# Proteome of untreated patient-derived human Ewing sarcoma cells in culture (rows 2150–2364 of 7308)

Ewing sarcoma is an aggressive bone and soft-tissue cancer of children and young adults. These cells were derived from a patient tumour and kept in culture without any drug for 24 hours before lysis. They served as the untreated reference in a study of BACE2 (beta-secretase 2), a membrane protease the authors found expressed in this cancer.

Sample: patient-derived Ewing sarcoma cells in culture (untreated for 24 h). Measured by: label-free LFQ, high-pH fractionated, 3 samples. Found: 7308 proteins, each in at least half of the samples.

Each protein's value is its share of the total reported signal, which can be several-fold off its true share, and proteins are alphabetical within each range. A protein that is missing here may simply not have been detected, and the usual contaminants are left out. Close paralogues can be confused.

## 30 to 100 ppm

| gene | accession | protein name |
| --- | --- | --- |
| ABCB6 | Q9NP58 | ATP-binding cassette sub-family B member 6 |
| ABCF3 | Q9NUQ8 | ATP-binding cassette sub-family F member 3 |
| ADD1 | P35611 | Alpha-adducin |
| AFG2A | Q8NB90 | ATPase family gene 2 protein homolog A |
| AKAP8 | O43823 | A-kinase anchor protein 8 |
| AKR1C1 | Q04828 | Aldo-keto reductase family 1 member C1 |
| ANAPC7 | Q9UJX3 | Anaphase-promoting complex subunit 7 |
| ANKMY2 | Q8IV38 | Ankyrin repeat and MYND domain-containing protein 2 |
| APOL2 | Q9BQE5 | Apolipoprotein L2 |
| ARFGAP1 | Q8N6T3 | ADP-ribosylation factor GTPase-activating protein 1 |
| ARFGAP2 | Q8N6H7 | ADP-ribosylation factor GTPase-activating protein 2 |
| ARFGAP3 | Q9NP61 | ADP-ribosylation factor GTPase-activating protein 3 |
| ARFGEF2 | Q9Y6D5 | Brefeldin A-inhibited guanine nucleotide-exchange protein 2 |
| ARX | Q96QS3 | Homeobox protein ARX |
| ATP5F1EP2/ATP5F1E | Q5VTU8 | ATP synthase subunit epsilon-like protein, mitochondrial |
| BAG5 | Q9UL15 | BAG family molecular chaperone regulator 5 |
| BAZ1B | Q9UIG0 | Tyrosine-protein kinase BAZ1B |
| BCAS2 | O75934 | Pre-mRNA-splicing factor SPF27 |
| BMPR2 | Q13873 | Bone morphogenetic protein receptor type-2 |
| BOLA2 | Q9H3K6 | BolA-like protein 2 |
| BPNT2 | Q9NX62 | Golgi-resident adenosine 3',5'-bisphosphate 3'-phosphatase |
| CAMK2D | Q13557 | Calcium/calmodulin-dependent protein kinase type II subunit delta |
| CAPN2 | P17655 | Calpain-2 catalytic subunit |
| CCDC124 | Q96CT7 | Coiled-coil domain-containing protein 124 |
| CCN1 | O00622 | CCN family member 1 |
| CCNT1 | O60563 | Cyclin-T1 |
| CDC73 | Q6P1J9 | Parafibromin |
| CDH11 | P55287 | Cadherin-11 |
| CDK5RAP2 | Q96SN8 | CDK5 regulatory subunit-associated protein 2 |
| CEP170 | Q5SW79 | Centrosomal protein of 170 kDa |
| CEP97 | Q8IW35 | Centrosomal protein of 97 kDa |
| CFDP1 | Q9UEE9 | Craniofacial development protein 1 |
| CHERP | Q8IWX8 | Calcium homeostasis endoplasmic reticulum protein |
| CHP1 | Q99653 | Calcineurin B homologous protein 1 |
| CHST14 | Q8NCH0 | Carbohydrate sulfotransferase 14 |
| CNN3 | Q15417 | Calponin-3 |
| COX6C | P09669 | Cytochrome c oxidase subunit 6C |
| CRIP1 | P50238 | Cysteine-rich protein 1 |
| CSNK2A2 | P19784 | Casein kinase II subunit alpha' |
| CSTF1 | Q05048 | Cleavage stimulation factor subunit 1 |
| CUL2 | Q13617 | Cullin-2 |
| CWC15 | Q9P013 | Spliceosome-associated protein CWC15 homolog |
| CXADR | P78310 | Coxsackievirus and adenovirus receptor |
| CYRIA | Q9H0Q0 | CYFIP-related Rac1 interactor A |
| DAG1 | Q14118 | Dystroglycan 1 |
| DCTN3 | O75935 | Dynactin subunit 3 |
| DCUN1D1 | Q96GG9 | DCN1-like protein 1 |
| DDX56 | Q9NY93 | Probable ATP-dependent RNA helicase DDX56 |
| DHX16 | O60231 | Pre-mRNA-splicing factor ATP-dependent RNA helicase DHX16 |
| DHX30 | Q7L2E3 | ATP-dependent RNA helicase DHX30 |
| DHX38 | Q92620 | Pre-mRNA-splicing factor ATP-dependent RNA helicase PRP16 |
| EIF2B5 | Q13144 | Translation initiation factor eIF2B subunit epsilon |
| EIF4E2 | O60573 | Eukaryotic translation initiation factor 4E type 2 |
| EMD | P50402 | Emerin |
| ENOPH1 | Q9UHY7 | Enolase-phosphatase E1 |
| EPHX1 | P07099 | Epoxide hydrolase 1 |
| EXOSC2 | Q13868 | Exosome complex component RRP4 |
| F2RL2 | O00254 | Proteinase-activated receptor 3 |
| FADS2 | O95864 | Acyl-CoA 6-desaturase |
| FAM234B | A2RU67 | Protein FAM234B |
| FAM91A1 | Q658Y4 | Protein FAM91A1 |
| FDXR | P22570 | NADPH:adrenodoxin oxidoreductase, mitochondrial |
| FMR1 | Q06787 | Fragile X messenger ribonucleoprotein 1 |
| FNTA | P49354 | Protein farnesyltransferase/geranylgeranyltransferase type-1 subunit alpha |
| FTSJ3 | Q8IY81 | pre-rRNA 2'-O-ribose RNA methyltransferase FTSJ3 |
| GAK | O14976 | Cyclin-G-associated kinase |
| GAP43 | P17677 | Neuromodulin |
| GAR1 | Q9NY12 | H/ACA ribonucleoprotein complex subunit 1 |
| GATAD2B | Q8WXI9 | Transcriptional repressor p66-beta |
| GBF1 | Q92538 | Golgi-specific brefeldin A-resistance guanine nucleotide exchange factor 1 |
| GCC2 | Q8IWJ2 | GRIP and coiled-coil domain-containing protein 2 |
| GGCT | O75223 | Gamma-glutamylcyclotransferase |
| GLTP | Q9NZD2 | Glycolipid transfer protein |
| GMDS | O60547 | GDP-mannose 4,6 dehydratase |
| GNAQ | P50148 | Guanine nucleotide-binding protein G(q) subunit alpha |
| GNB2 | P62879 | Guanine nucleotide-binding protein G(I)/G(S)/G(T) subunit beta-2 |
| GNG2 | P59768 | Guanine nucleotide-binding protein G(I)/G(S)/G(O) subunit gamma-2 |
| GNL2 | Q13823 | Nucleolar GTP-binding protein 2 |
| GPKOW | Q92917 | G-patch domain and KOW motifs-containing protein |
| GPRIN1 | Q7Z2K8 | G protein-regulated inducer of neurite outgrowth 1 |
| GTF3C4 | Q9UKN8 | General transcription factor 3C polypeptide 4 |
| GTF3C5 | Q9Y5Q8 | General transcription factor 3C polypeptide 5 |
| GTPBP1 | O00178 | GTP-binding protein 1 |
| H6PD | O95479 | GDH/6PGL endoplasmic bifunctional protein |
| HMCN1 | Q96RW7 | Hemicentin-1 |
| HMOX2 | P30519 | Heme oxygenase 2 |
| IFT25 | Q9Y547 | Intraflagellar transport protein 25 homolog |
| IKBKG | Q9Y6K9 | NF-kappa-B essential modulator |
| INTS3 | Q68E01 | Integrator complex subunit 3 |
| IPO11 | Q9UI26 | Importin-11 |
| IPO8 | O15397 | Importin-8 |
| ITFG1 | Q8TB96 | T-cell immunomodulatory protein |
| KDM3A | Q9Y4C1 | Lysine-specific demethylase 3A |
| KGD4 | P82909 | Alpha-ketoglutarate dehydrogenase component 4 |
| KIF20B | Q96Q89 | Kinesin-like protein KIF20B |
| KPNA1 | P52294 | Importin subunit alpha-5 |
| LACTB2 | Q53H82 | Endoribonuclease LACTB2 |
| LAPTM4A | Q15012 | Lysosomal-associated transmembrane protein 4A |
| LIG1 | P18858 | DNA ligase 1 |
| LIN7C | Q9NUP9 | Protein lin-7 homolog C |
| LRRC8A | Q8IWT6 | Volume-regulated anion channel subunit LRRC8A |
| LSM14A | Q8ND56 | Protein LSM14 homolog A |
| LSM2 | Q9Y333 | U6 snRNA-associated Sm-like protein LSm2 |
| LSM3 | P62310 | U6 snRNA-associated Sm-like protein LSm3 |
| LSM4 | Q9Y4Z0 | U6 snRNA-associated Sm-like protein LSm4 |
| MAD2L1 | Q13257 | Mitotic spindle assembly checkpoint protein MAD2A |
| MAN2C1 | Q9NTJ4 | Alpha-mannosidase 2C1 |
| MAP1LC3B/MAP1LC3B2 | Q9GZQ8 | Microtubule-associated protein 1 light chain 3 beta |
| MAPK3 | P27361 | Mitogen-activated protein kinase 3 |
| MDC1 | Q14676 | Mediator of DNA damage checkpoint protein 1 |
| MMAB | Q96EY8 | Corrinoid adenosyltransferase MMAB |
| MRPL11 | Q9Y3B7 | Large ribosomal subunit protein uL11m |
| MRPL13 | Q9BYD1 | Large ribosomal subunit protein uL13m |
| MRPL19 | P49406 | Large ribosomal subunit protein bL19m |
| MRPL45 | Q9BRJ2 | Large ribosomal subunit protein mL45 |
| MRPS2 | Q9Y399 | Small ribosomal subunit protein uS2m |
| MSI2 | Q96DH6 | RNA-binding protein Musashi homolog 2 |
| MT-ATP8 | P03928 | ATP synthase F(0) complex subunit 8 |
| MTHFD2 | P13995 | Bifunctional methylenetetrahydrofolate dehydrogenase/cyclohydrolase, mitochondrial |
| MTX2 | O75431 | Metaxin-2 |
| MVK | Q03426 | Mevalonate kinase |
| MVP | Q14764 | Major vault protein |
| NAE1 | Q13564 | NEDD8-activating enzyme E1 regulatory subunit |
| NCSTN | Q92542 | Nicastrin |
| NDC80 | O14777 | Kinetochore protein NDC80 homolog |
| NDRG1 | Q92597 | Protein NDRG1 |
| NDUFA6 | P56556 | NADH dehydrogenase [ubiquinone] 1 alpha subcomplex subunit 6 |
| NDUFA7 | O95182 | NADH dehydrogenase [ubiquinone] 1 alpha subcomplex subunit 7 |
| NDUFB6 | O95139 | NADH dehydrogenase [ubiquinone] 1 beta subcomplex subunit 6 |
| NDUFS6 | O75380 | NADH dehydrogenase [ubiquinone] iron-sulfur protein 6, mitochondrial |
| NEDD8-MDP1 | E9PL57 | Magnesium-dependent phosphatase 1 |
| NELFCD | Q8IXH7 | Negative elongation factor C/D |
| NFIC | P08651 | Nuclear factor 1 C-type |
| NIN | Q8N4C6 | Ninein |
| NIPSNAP2 | O75323 | Protein NipSnap homolog 2 |
| NOC2L | Q9Y3T9 | Nucleolar complex protein 2 homolog |
| NOL9 | Q5SY16 | Polynucleotide 5'-hydroxyl-kinase NOL9 |
| NOSIP | Q9Y314 | Nitric oxide synthase-interacting protein |
| NUP188 | Q5SRE5 | Nucleoporin NUP188 |
| NUP62 | P37198 | Nuclear pore glycoprotein p62 |
| NXF1 | Q9UBU9 | Nuclear RNA export factor 1 |
| OGT | O15294 | UDP-N-acetylglucosamine--peptide N-acetylglucosaminyltransferase 110 kDa subunit |
| OSBPL11 | Q9BXB4 | Oxysterol-binding protein-related protein 11 |
| PCYT1A | P49585 | Choline-phosphate cytidylyltransferase A |
| PDXK | O00764 | Pyridoxal kinase |
| PHIP | Q8WWQ0 | PH-interacting protein |
| PITRM1 | Q5JRX3 | Presequence protease, mitochondrial |
| PML | P29590 | Protein PML |
| PPP6R3 | Q5H9R7 | Serine/threonine-protein phosphatase 6 regulatory subunit 3 |
| PPWD1 | Q96BP3 | Peptidylprolyl isomerase domain and WD repeat-containing protein 1 |
| PRKAB1 | Q9Y478 | 5'-AMP-activated protein kinase subunit beta-1 |
| PRPSAP2 | O60256 | Phosphoribosyl pyrophosphate synthase-associated protein 2 |
| PSMB9 | P28065 | Proteasome subunit beta type-9 |
| PSPH | P78330 | Phosphoserine phosphatase |
| PUS1 | Q9Y606 | Pseudouridylate synthase 1 homolog |
| PXDN | Q92626 | Peroxidasin homolog |
| PYM1 | Q9BRP8 | Partner of Y14 and mago |
| QTRT1 | Q9BXR0 | Queuine tRNA-ribosyltransferase catalytic subunit 1 |
| RBFOX2 | O43251 | RNA binding protein fox-1 homolog 2 |
| RBL1 | P28749 | Retinoblastoma-like protein 1 |
| RBM19 | Q9Y4C8 | Probable RNA-binding protein 19 |
| RECQL5 | O94762 | ATP-dependent DNA helicase Q5 |
| RING1 | Q06587 | E3 ubiquitin-protein ligase RING1 |
| RNPS1 | Q15287 | RNA-binding protein with serine-rich domain 1 |
| RRP1 | P56182 | Ribosomal RNA processing protein 1 homolog A |
| RSF1 | Q96T23 | Remodeling and spacing factor 1 |
| SAR1B | Q9Y6B6 | Small COPII coat GTPase SAR1B |
| SCAMP1 | O15126 | Secretory carrier-associated membrane protein 1 |
| SCAMP2 | O15127 | Secretory carrier-associated membrane protein 2 |
| SCRN3 | Q0VDG4 | Secernin-3 |
| SEC24B | O95487 | Protein transport protein Sec24B |
| SEPHS1 | P49903 | Selenide, water dikinase 1 |
| SETD3 | Q86TU7 | Actin-histidine N-methyltransferase |
| SLC1A3 | P43003 | Excitatory amino acid transporter 1 |
| SLC35B2 | Q8TB61 | Adenosine 3'-phospho 5'-phosphosulfate transporter 1 |
| SLC4A2 | P04920 | Anion exchange protein 2 |
| SLTM | Q9NWH9 | SAFB-like transcription modulator |
| SPPL2A | Q8TCT8 | Signal peptide peptidase-like 2A |
| SRCAP | Q6ZRS2 | Helicase SRCAP |
| SRSF4 | Q08170 | Serine/arginine-rich splicing factor 4 |
| SURF4 | O15260 | Surfeit locus protein 4 |
| SYAP1 | Q96A49 | Synapse-associated protein 1 |
| SZRD1 | Q7Z422 | SUZ RNA-binding domain-containing |
| TCOF1 | Q13428 | Treacle protein |
| TGOLN2 | O43493 | Trans-Golgi network integral membrane protein 2 |
| THBS1 | P07996 | Thrombospondin-1 |
| THOC5 | Q13769 | THO complex subunit 5 |
| THYN1 | Q9P016 | Thymocyte nuclear protein 1 |
| TIMM50 | Q3ZCQ8 | Mitochondrial import inner membrane translocase subunit TIM50 |
| TM9SF1 | O15321 | Transmembrane 9 superfamily member 1 |
| TNFRSF10B | O14763 | Tumor necrosis factor receptor superfamily member 10B |
| TOMM40L | Q969M1 | Mitochondrial import receptor subunit TOM40B |
| TRIM25 | Q14258 | E3 ubiquitin/ISG15 ligase TRIM25 |
| TRIP12 | Q14669 | E3 ubiquitin-protein ligase TRIP12 |
| TSR1 | Q2NL82 | Pre-rRNA-processing protein TSR1 homolog |
| UAP1L1 | Q3KQV9 | UDP-N-acetylhexosamine pyrophosphorylase-like protein 1 |
| UBE2L6 | O14933 | Ubiquitin/ISG15-conjugating enzyme E2 L6 |
| UBLCP1 | Q8WVY7 | Ubiquitin-like domain-containing CTD phosphatase 1 |
| UBQLN2 | Q9UHD9 | Ubiquilin-2 |
| UFM1 | P61960 | Ubiquitin-fold modifier 1 |
| UHRF1 | Q96T88 | E3 ubiquitin-protein ligase UHRF1 |
| UQCRQ | O14949 | Cytochrome b-c1 complex subunit 8 |
| USP32 | Q8NFA0 | Ubiquitin carboxyl-terminal hydrolase 32 |
| USP8 | P40818 | Ubiquitin carboxyl-terminal hydrolase 8 |
| VPS26A | O75436 | Vacuolar protein sorting-associated protein 26A |
| VPS45 | Q9NRW7 | Vacuolar protein sorting-associated protein 45 |
| VRK1 | Q99986 | Serine/threonine-protein kinase VRK1 |
| VTI1B | Q9UEU0 | Vesicle transport through interaction with t-SNAREs homolog 1B |
| WDR11 | Q9BZH6 | WD repeat-containing protein 11 |
| WDR26 | Q9H7D7 | WD repeat-containing protein 26 |
| YARS2 | Q9Y2Z4 | Tyrosine--tRNA ligase, mitochondrial |
| YTHDF1 | Q9BYJ9 | YTH domain-containing family protein 1 |
| ZNF638 | Q14966 | Zinc finger protein 638 |
| ZNRD2 | O60232 | Protein ZNRD2 |
| ZYX | Q15942 | Zyxin |